Title: PG 14:0_18:1

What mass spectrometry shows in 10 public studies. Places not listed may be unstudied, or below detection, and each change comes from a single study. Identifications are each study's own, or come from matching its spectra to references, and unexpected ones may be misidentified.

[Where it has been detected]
- 1771 cells (Canis lupus familiaris) [1 study]
- Abram cells (Canis lupus familiaris) [1 study]
- Bliley cells (Canis lupus familiaris) [1 study]
- C2 cells (Canis lupus familiaris) [1 study]
- CML6M cells (Canis lupus familiaris) [1 study]
- CMT12 cells (Canis lupus familiaris) [1 study]
- CMT27 cells (Canis lupus familiaris) [1 study]
- CTAC cells (Canis lupus familiaris) [1 study]
- Cindy-HSA cells (Canis lupus familiaris) [1 study]
- D17 cells (Canis lupus familiaris) [1 study]
- DH82 cells (Canis lupus familiaris) [1 study]
- Den-HSA cells (Canis lupus familiaris) [1 study]
- Gracie cells (Canis lupus familiaris) [1 study]
- HMPOS cells (Canis lupus familiaris) [1 study]
- Jones cells (Canis lupus familiaris) [1 study]
- Moresco cells (Canis lupus familiaris) [1 study]
- Nike cells (Canis lupus familiaris) [1 study]
- OS24 cells (Canis lupus familiaris) [1 study]
- OSA8 cells (Canis lupus familiaris) [1 study]
- PARKS cells (Canis lupus familiaris) [1 study]
- SB cells (Canis lupus familiaris) [1 study]
- Tyler1 cells (Canis lupus familiaris) [1 study]
- Tyler2 cells (Canis lupus familiaris) [1 study]
- K562 cells (Homo sapiens) [1 study]
- blood plasma (Homo sapiens) [1 study]
- A549 cells (Homo sapiens) [1 study]
- A549 cells (Homo sapiens with Rickettsia parkeri) [1 study]
- PANC-1 cells (Homo sapiens) [1 study]
- liver (Mus musculus) [1 study]
- cultured cells (Mycoplasma mycoides) [1 study]

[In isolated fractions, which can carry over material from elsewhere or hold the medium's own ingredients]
- heart, mitochondria (Mus musculus) [1 study]

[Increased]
- lauric acid-rich diet vs normal chow, both with vehicle — plasma of female mice with experimental autoimmune encephalomyelitis — 3.9-fold (n=9)
- gemcitabine-resistant vs control — human Panc1 pancreatic ductal adenocarcinoma cells — 2.8-fold (n=3)

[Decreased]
- outer layer of 3D spheroid vs 2D monolayer — human HCT 116 colon carcinoma cells — 17-fold (n=4)
- 1000 nM methotrexate (24 h) vs vehicle — human K562 cells — 2.5-fold (n=10)